Title: HSPBP1, HSPA (Hsp70) binding protein 1, Chlorocebus sabaeus [A0A0D9S5Z2]

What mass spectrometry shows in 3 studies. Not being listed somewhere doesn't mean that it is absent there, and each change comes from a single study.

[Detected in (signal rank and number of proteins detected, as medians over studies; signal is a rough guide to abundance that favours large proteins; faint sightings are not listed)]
- COS-7 cells | no. 1100 of 7900 (1 study)
- Vero E6 cells | no. 2600 of 6100 (1 study)
- Vero E6 cells (Chlorocebus sabaeus with Severe acute respiratory syndrome coronavirus 2) | no. 2800 of 5300 (2 studies, 2500 to 3100)